## TPR2 (Topless-related protein 2) in Arabidopsis thaliana

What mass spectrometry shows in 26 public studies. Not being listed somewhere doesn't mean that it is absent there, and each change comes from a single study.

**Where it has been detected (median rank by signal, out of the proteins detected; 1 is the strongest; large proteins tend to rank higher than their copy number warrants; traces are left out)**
cell suspension culture — rank 1300 of 4800 (1 study)
whole plant — rank 2300 of 6500 (3 studies, 2300 to 4500)
seed — rank 2600 of 7800 (1 study)
seedling (Arabidopsis thaliana with Actinacidiphila bryophytorum) — rank 1500 of 2400 (1 study)
root — rank 2700 of 6600 (5 studies, 980 to 3700)
leaf epidermis (Arabidopsis thaliana with Fusarium graminearum) — rank 2200 of 3600 (1 study)
leaf epidermis — rank 2300 of 3700 (1 study)
shoot — rank 3200 of 6000 (3 studies, 2300 to 3800)
seedling — rank 3100 of 5400 (9 studies, middle half 2600 to 3200)

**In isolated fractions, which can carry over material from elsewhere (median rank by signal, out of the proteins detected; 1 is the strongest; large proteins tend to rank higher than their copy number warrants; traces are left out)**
chloroplasts — rank 930 of 3700 (1 study)
cell suspension culture, soluble fraction — rank 1200 of 6000 (1 study)

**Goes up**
nitrogen starvation vs control with nitrogen [Arabidopsis thaliana Col-0 plants]: 1.7-fold (n=4)
nitrogen starvation vs control with nitrogen, in atg5 knockout [Arabidopsis thaliana plants]: 1.6-fold (n=4)
nitrogen starvation vs control with nitrogen, in atg8 nine-gene mutant [Arabidopsis thaliana plants]: 3.2-fold (n=4)

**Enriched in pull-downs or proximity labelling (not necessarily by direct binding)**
BIN2-YFP-TurboID vs YFP-YFP-TurboID proximity labeling [transgenic Arabidopsis thaliana seedlings expressing TurboID fusions, grown 16 days on 14N or 15N medium]: 3-fold (n=2)
GBPL3-TurboID-3HA pull-down vs wild-type control pull-down [streptavidin pull-downs from biotin-treated 7-day-old Arabidopsis thaliana seedlings]: quantified only in GBPL3 bait (n=2)
VRN1-FLAG line #37 IP vs IP in wild type without the transgene [anti-FLAG immunoprecipitates from crosslinked nuclei of Arabidopsis thaliana seedlings]: 6.6-fold (n=2)
RGA-TurboID pull-down vs GFP-TurboID control [streptavidin pull-downs from Arabidopsis thaliana seedlings expressing RGA-TurboID vs streptavidin pull-downs from Arabidopsis thaliana seedlings expressing GFP-TurboID]: 3.5-fold (n=3)
CHR4 pull-down vs YFP alone [GFP-trap pull-downs from nuclei of Arabidopsis thaliana shoot tissue]: 12-fold (n=3)